# Os07g0503300 Glycosyltransferase in Oryza sativa [A0A0P0X6S3]

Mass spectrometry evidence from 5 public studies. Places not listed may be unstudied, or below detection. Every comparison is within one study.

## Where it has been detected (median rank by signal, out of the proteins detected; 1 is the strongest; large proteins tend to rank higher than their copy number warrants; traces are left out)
• leaf  no. 2200 of 7700 (4 studies, 710 to 4400)
• seedling  no. 1700 of 4200 (1 study)
• seed  no. 3900 of 6000 (1 study)

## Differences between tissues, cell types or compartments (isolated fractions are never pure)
• Oryza sativa | seed vs leaf | 6.7x lower (n=3)